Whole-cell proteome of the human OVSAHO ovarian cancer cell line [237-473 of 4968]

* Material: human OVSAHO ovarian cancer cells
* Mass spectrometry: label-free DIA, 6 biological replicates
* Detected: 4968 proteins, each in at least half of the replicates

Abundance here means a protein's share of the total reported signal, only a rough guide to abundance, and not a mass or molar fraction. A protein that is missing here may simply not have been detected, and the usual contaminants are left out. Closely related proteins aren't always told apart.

rank	gene	protein_name	abundance (%)	seen_in
237	ARPC4	Actin-related protein 2/3 complex subunit 4	0.063	6/6
238	FKBP1A	Peptidyl-prolyl cis-trans isomerase FKBP1A	0.062	6/6
239	KRT7	Keratin, type II cytoskeletal 7	0.062	6/6
240	CAPZB	F-actin-capping protein subunit beta	0.062	6/6
241	ACAT1	Acetyl-CoA acetyltransferase, mitochondrial	0.061	6/6
242	MYH9	Myosin-9	0.061	6/6
243	RPL14	Large ribosomal subunit protein eL14	0.061	6/6
244	RPL27	Large ribosomal subunit protein eL27	0.061	6/6
245	H2AZ1/H2AZ2	Histone H2A.Z	0.06	6/6
246	LRPPRC	Leucine-rich PPR motif-containing protein, mitochondrial	0.06	6/6
247	RPS28	Small ribosomal subunit protein eS28	0.06	6/6
248	MAP4	Microtubule-associated protein 4	0.06	6/6
249	ATP5F1C	ATP synthase F(1) complex subunit gamma, mitochondrial	0.06	6/6
250	PGLS	6-phosphogluconolactonase	0.06	6/6
251	HSD17B10	3-hydroxyacyl-CoA dehydrogenase type-2	0.059	6/6
252	CUTA	Protein CutA	0.059	6/6
253	SERPINH1	Serpin H1	0.059	6/6
254	FKBP2	Peptidyl-prolyl cis-trans isomerase FKBP2	0.059	6/6
255	PCBP1	Poly(rC)-binding protein 1	0.059	6/6
256	RPL22	Large ribosomal subunit protein eL22	0.059	6/6
257	HM13	Signal peptide peptidase	0.059	6/6
258	DARS1	Aspartate--tRNA ligase, cytoplasmic	0.059	6/6
259	RPL38	Large ribosomal subunit protein eL38	0.058	6/6
260	PABPC4	Polyadenylate-binding protein 4	0.058	6/6
261	BANF1	Barrier-to-autointegration factor	0.058	6/6
262	AMPD2	AMP deaminase 2	0.058	6/6
263	AP1B1	AP-1 complex subunit beta-1	0.058	6/6
264	SHMT2	Serine hydroxymethyltransferase, mitochondrial	0.058	6/6
265	RPL34	Large ribosomal subunit protein eL34	0.058	6/6
266	RCC1	Regulator of chromosome condensation	0.057	6/6
267	TXNDC17	Thioredoxin domain-containing protein 17	0.057	6/6
268	DNM2	Dynamin-2	0.056	6/6
269	RALY	RNA-binding protein Raly	0.056	6/6
270	RPL18A	Large ribosomal subunit protein eL20	0.056	6/6
271	XRCC5	X-ray repair cross-complementing protein 5	0.056	6/6
272	RPL9	Large ribosomal subunit protein uL6	0.056	6/6
273	RPS11	Small ribosomal subunit protein uS17	0.056	6/6
274	TFRC	Transferrin receptor protein 1	0.055	6/6
275	RPS17	Small ribosomal subunit protein eS17	0.055	6/6
276	ALDH7A1	Alpha-aminoadipic semialdehyde dehydrogenase	0.055	6/6
277	SRSF7	Serine/arginine-rich splicing factor 7	0.055	6/6
278	RAP1B/RAP1A	Ras-related protein Rap-1b	0.055	6/6
279	RPL5	Large ribosomal subunit protein uL18	0.055	6/6
280	ANP32A	Acidic leucine-rich nuclear phosphoprotein 32 family member A	0.054	6/6
281	CCT2	T-complex protein 1 subunit beta	0.054	6/6
282	SRI	Sorcin	0.054	6/6
283	YWHAG	14-3-3 protein gamma	0.054	6/6
284	BSG	Basigin	0.053	6/6
285	EBP	3-beta-hydroxysteroid-Delta(8),Delta(7)-isomerase	0.053	6/6
286	EIF5A	Eukaryotic translation initiation factor 5A-1	0.053	6/6
287	APEX1	DNA repair nuclease/redox regulator APEX1	0.053	6/6
288	HNRNPH1	Heterogeneous nuclear ribonucleoprotein H	0.052	6/6
289	ACADM	Medium-chain specific acyl-CoA dehydrogenase, mitochondrial	0.052	6/6
290	ABHD11	sn-1-specific diacylglycerol lipase ABHD11	0.052	6/6
291	MT-CO2	Cytochrome c oxidase subunit 2	0.052	6/6
292	LMNB1	Lamin-B1	0.052	6/6
293	AIFM1	Apoptosis-inducing factor 1, mitochondrial	0.052	6/6
294	TCP1	T-complex protein 1 subunit alpha	0.052	6/6
295	RPL24	Large ribosomal subunit protein eL24	0.051	6/6
296	PGD	6-phosphogluconate dehydrogenase, decarboxylating	0.051	6/6
297	PPP2CB/PPP2CA	Serine/threonine-protein phosphatase 2A catalytic subunit beta isoform	0.051	6/6
298	SNRPD2	Small nuclear ribonucleoprotein Sm D2	0.051	6/6
299	CUL5	Cullin-5	0.051	6/6
300	SRM	Spermidine synthase	0.051	6/6
301	ST13P5	Putative protein FAM10A5	0.051	6/6
302	MRPL12	Large ribosomal subunit protein bL12m	0.05	6/6
303	S100A4	Protein S100-A4	0.05	6/6
304	CCT4	T-complex protein 1 subunit delta	0.05	6/6
305	COPA	Coatomer subunit alpha	0.05	6/6
306	ATP5F1D	ATP synthase F(1) complex subunit delta, mitochondrial	0.049	6/6
307	GOT1	Aspartate aminotransferase, cytoplasmic	0.049	6/6
308	RPS5	Small ribosomal subunit protein uS7	0.049	6/6
309	ARHGDIA	Rho GDP-dissociation inhibitor 1	0.049	6/6
310	PSMA7	Proteasome subunit alpha type-7	0.049	6/6
311	RPL11	Large ribosomal subunit protein uL5	0.049	6/6
312	ATP5PD	ATP synthase peripheral stalk subunit d, mitochondrial	0.049	6/6
313	PSMA6	Proteasome subunit alpha type-6	0.049	6/6
314	RPL10	Large ribosomal subunit protein uL16	0.048	6/6
315	PGAM1	Phosphoglycerate mutase 1	0.048	6/6
316	RPL21	Large ribosomal subunit protein eL21	0.048	6/6
317	ILF3	Interleukin enhancer-binding factor 3	0.048	6/6
318	YWHAE	14-3-3 protein epsilon	0.048	6/6
319	BCAM	Basal cell adhesion molecule	0.048	6/6
320	PRKDC	DNA-dependent protein kinase catalytic subunit	0.048	6/6
321	PRAF2	PRA1 family protein 2	0.047	6/6
322	PFN2	Profilin-2	0.047	6/6
323	DBN1	Drebrin	0.047	6/6
324	PARK7	Parkinson disease protein 7	0.047	6/6
325	ACTL6B/ACTL6A	Actin-like protein 6B	0.047	6/6
326	CYCS	Cytochrome c	0.047	6/6
327	RBP1	Retinol-binding protein 1	0.046	6/6
328	COX5B	Cytochrome c oxidase subunit 5B, mitochondrial	0.046	6/6
329	PSMA1	Proteasome subunit alpha type-1	0.046	6/6
330	DDOST	Dolichyl-diphosphooligosaccharide--protein glycosyltransferase 48 kDa subunit	0.046	6/6
331	SLC25A10	Mitochondrial dicarboxylate carrier	0.046	6/6
332	TLN1	Talin-1	0.046	6/6
333	GMPS	GMP synthase [glutamine-hydrolyzing]	0.046	6/6
334	LASP1	LIM and SH3 domain protein 1	0.046	6/6
335	ESYT2	Extended synaptotagmin-2	0.046	6/6
336	IRGQ	Immunity-related GTPase family Q protein	0.046	6/6
337	RUVBL1	RuvB-like 1	0.046	6/6
338	CSTB	Cystatin-B	0.045	6/6
339	WDR1	WD repeat-containing protein 1	0.045	6/6
340	PCBP2	Poly(rC)-binding protein 2	0.045	6/6
341	ACOT7	Cytosolic acyl coenzyme A thioester hydrolase	0.045	6/6
342	RPL31	Large ribosomal subunit protein eL31	0.045	6/6
343	GFPT1	Glutamine--fructose-6-phosphate aminotransferase [isomerizing] 1	0.045	6/6
344	KHDRBS1	KH domain-containing, RNA-binding, signal transduction-associated protein 1	0.045	6/6
345	FKBP8	Peptidyl-prolyl cis-trans isomerase FKBP8	0.045	6/6
346	OLA1	Obg-like ATPase 1	0.045	6/6
347	EPRS1	Bifunctional glutamate/proline--tRNA ligase	0.044	6/6
348	FUBP1	Far upstream element-binding protein 1	0.044	6/6
349	GLUD1/GLUD2	Glutamate dehydrogenase 1, mitochondrial	0.044	6/6
350	MYL12B	Myosin regulatory light chain 12B	0.044	6/6
351	RPS23	Small ribosomal subunit protein uS12	0.044	6/6
352	NONO	Non-POU domain-containing octamer-binding protein	0.044	6/6
353	CNPY2	Protein canopy homolog 2	0.044	6/6
354	DDX21	Nucleolar RNA helicase 2	0.044	6/6
355	HNRNPUL2	Heterogeneous nuclear ribonucleoprotein U-like protein 2	0.044	6/6
356	MMP3	Stromelysin-1	0.044	6/6
357	GLO1	Lactoylglutathione lyase	0.044	6/6
358	ERH	Enhancer of rudimentary homolog	0.044	6/6
359	SLIRP	SRA stem-loop-interacting RNA-binding protein, mitochondrial	0.043	6/6
360	TRAP1	Heat shock protein 75 kDa, mitochondrial	0.043	6/6
361	HNRNPA3	Heterogeneous nuclear ribonucleoprotein A3	0.043	6/6
362	ANXA6	Annexin A6	0.043	6/6
363	ALDH2	Aldehyde dehydrogenase, mitochondrial	0.043	6/6
364	RPL10A	Large ribosomal subunit protein uL1	0.043	6/6
365	CCT5	T-complex protein 1 subunit epsilon	0.042	6/6
366	DDX17	Probable ATP-dependent RNA helicase DDX17	0.042	6/6
367	SRSF1	Serine/arginine-rich splicing factor 1	0.042	6/6
368	GOT2	Aspartate aminotransferase, mitochondrial	0.042	6/6
369	RPS27/RPS27L	Small ribosomal subunit protein eS27	0.042	6/6
370	PSMA3	Proteasome subunit alpha type-3	0.042	6/6
371	SKP1	S-phase kinase-associated protein 1	0.042	6/6
372	ECHS1	Enoyl-CoA hydratase, mitochondrial	0.042	6/6
373	ACP1	Low molecular weight phosphotyrosine protein phosphatase	0.042	6/6
374	ATP5ME	ATP synthase F(0) complex subunit e, mitochondrial	0.041	6/6
375	SSRP1	FACT complex subunit SSRP1	0.041	6/6
376	OAT	Ornithine aminotransferase, mitochondrial	0.041	6/6
377	RAB11A/RAB11B	Ras-related protein Rab-11A	0.041	6/6
378	HMGB3	High mobility group protein B3	0.041	6/6
379	RAC2/RAC3/RAC1	Ras-related C3 botulinum toxin substrate 2	0.041	6/6
380	SCCPDH	Saccharopine dehydrogenase-like oxidoreductase	0.041	6/6
381	CYB5R3	NADH-cytochrome b5 reductase 3	0.041	6/6
382	EIF4A3	Eukaryotic initiation factor 4A-III	0.041	6/6
383	LAMP1	Lysosome-associated membrane glycoprotein 1	0.04	6/6
384	HNRNPDL	Heterogeneous nuclear ribonucleoprotein D-like	0.04	6/6
385	PSMC1	26S proteasome regulatory subunit 4	0.04	6/6
386	ETF1	Eukaryotic peptide chain release factor subunit 1	0.04	6/6
387	UBE2M	NEDD8-conjugating enzyme Ubc12	0.04	6/6
388	PDHB	Pyruvate dehydrogenase E1 component subunit beta, mitochondrial	0.04	6/6
389	S100A13	Protein S100-A13	0.04	6/6
390	MTHFD1	C-1-tetrahydrofolate synthase, cytoplasmic	0.04	6/6
391	PSMC2	26S proteasome regulatory subunit 7	0.04	6/6
392	RPLP1	Large ribosomal subunit protein P1	0.04	6/6
393	CCDC6	Coiled-coil domain-containing protein 6	0.04	6/6
394	RUVBL2	RuvB-like 2	0.04	6/6
395	SLC35B2	Adenosine 3'-phospho 5'-phosphosulfate transporter 1	0.039	6/6
396	COPB2	Coatomer subunit beta'	0.039	6/6
397	ZYX	Zyxin	0.039	6/6
398	ANXA3	Annexin A3	0.039	6/6
399	PARP1	Poly [ADP-ribose] polymerase 1	0.039	6/6
400	ETFB	Electron transfer flavoprotein subunit beta	0.039	6/6
401	CPNE3	Copine-3	0.039	6/6
402	GHITM	Growth hormone-inducible transmembrane protein	0.039	6/6
403	FAF2	FAS-associated factor 2	0.039	6/6
404	FBXO2	F-box only protein 2	0.039	6/6
405	PCNA	Proliferating cell nuclear antigen	0.039	6/6
406	FBXL6	F-box/LRR-repeat protein 6	0.039	5/6
407	TOMM34	Mitochondrial import receptor subunit TOM34	0.038	6/6
408	DCXR	L-xylulose reductase	0.038	6/6
409	PCBP3/PCBP1/PCBP2	Poly(rC)-binding protein 3	0.038	6/6
410	NNT	NAD(P) transhydrogenase, mitochondrial	0.038	6/6
411	RABL3	Rab-like protein 3	0.038	6/6
412	LARS1	Leucine--tRNA ligase, cytoplasmic	0.038	6/6
413	API5	Apoptosis inhibitor 5	0.038	6/6
414	PLOD3	Multifunctional procollagen lysine hydroxylase and glycosyltransferase LH3	0.038	6/6
415	XRCC6	X-ray repair cross-complementing protein 6	0.038	6/6
416	SDHB	Succinate dehydrogenase [ubiquinone] iron-sulfur subunit, mitochondrial	0.038	6/6
417	COPB1	Coatomer subunit beta	0.038	6/6
418	PSMA2	Proteasome subunit alpha type-2	0.038	6/6
419	TMED7	Transmembrane emp24 domain-containing protein 7	0.038	6/6
420	CAP1	Adenylyl cyclase-associated protein 1	0.038	6/6
421	PDHA1	Pyruvate dehydrogenase E1 component subunit alpha, somatic form, mitochondrial	0.037	6/6
422	SERBP1	SERPINE1 mRNA-binding protein 1	0.037	6/6
423	CRELD2	Protein disulfide isomerase CRELD2	0.037	6/6
424	NARS1	Asparagine--tRNA ligase, cytoplasmic	0.037	6/6
425	ST13	Hsc70-interacting protein	0.037	6/6
426	G6PD	Glucose-6-phosphate 1-dehydrogenase	0.037	6/6
427	SBF1	Myotubularin-related protein 5	0.037	6/6
428	RARS1	Arginine--tRNA ligase, cytoplasmic	0.037	6/6
429	GET3	ATPase GET3	0.037	6/6
430	CSRP1	Cysteine and glycine-rich protein 1	0.037	6/6
431	PAFAH1B3	Platelet-activating factor acetylhydrolase IB subunit alpha1	0.037	6/6
432	HSD17B4	Peroxisomal multifunctional enzyme type 2	0.037	6/6
433	PODXL	Podocalyxin	0.037	6/6
434	LTA4H	Leukotriene A-4 hydrolase	0.037	6/6
435	NUDT5	ADP-sugar pyrophosphatase	0.037	6/6
436	CCT7	T-complex protein 1 subunit eta	0.037	6/6
437	PFDN2	Prefoldin subunit 2	0.036	6/6
438	GNPDA1	Glucosamine-6-phosphate deaminase 1	0.036	6/6
439	MSN	Moesin	0.036	6/6
440	HARS1	Histidine--tRNA ligase, cytoplasmic	0.036	6/6
441	NACA	Nascent polypeptide-associated complex subunit alpha, muscle-specific form	0.036	6/6
442	RPS26	Small ribosomal subunit protein eS26	0.036	6/6
443	UPF1	Regulator of nonsense transcripts 1	0.036	6/6
444	TALDO1	Transaldolase	0.036	6/6
445	CHMP4B	Charged multivesicular body protein 4b	0.036	6/6
446	VMA21	Vacuolar ATPase assembly integral membrane protein VMA21	0.036	6/6
447	PPP2R1A	Serine/threonine-protein phosphatase 2A 65 kDa regulatory subunit A alpha isoform	0.036	6/6
448	PRDX4	Peroxiredoxin-4	0.036	6/6
449	GSS	Glutathione synthetase	0.036	6/6
450	POR	NADPH--cytochrome P450 reductase	0.036	6/6
451	DAP3	Small ribosomal subunit protein mS29	0.036	6/6
452	CDC37	Hsp90 co-chaperone Cdc37	0.036	6/6
453	RPL36	Large ribosomal subunit protein eL36	0.035	6/6
454	SSB	Lupus La protein	0.035	6/6
455	CAND1	Cullin-associated NEDD8-dissociated protein 1	0.035	6/6
456	PSME2	Proteasome activator complex subunit 2	0.035	6/6
457	IARS1	Isoleucine--tRNA ligase, cytoplasmic	0.035	6/6
458	RPL12	Large ribosomal subunit protein uL11	0.035	6/6
459	GLRX3	Glutaredoxin-3	0.035	6/6
460	SRP9	Signal recognition particle 9 kDa protein	0.035	6/6
461	AGRN	Agrin	0.035	6/6
462	SEPTIN9	Septin-9	0.035	6/6
463	DCTN2	Dynactin subunit 2	0.035	6/6
464	PGRMC1	Membrane-associated progesterone receptor component 1	0.035	6/6
465	ATIC	Bifunctional purine biosynthesis protein ATIC	0.034	6/6
466	MVP	Major vault protein	0.034	6/6
467	SDC2	Syndecan-2	0.034	4/6
468	ESYT1	Extended synaptotagmin-1	0.034	6/6
469	ARPC5	Actin-related protein 2/3 complex subunit 5	0.034	6/6
470	PSMA4	Proteasome subunit alpha type-4	0.034	6/6
471	RCC2	Protein RCC2	0.034	6/6
472	EIF4H	Eukaryotic translation initiation factor 4H	0.034	6/6
473	HINT1	Adenosine 5'-monophosphoramidase HINT1	0.034	6/6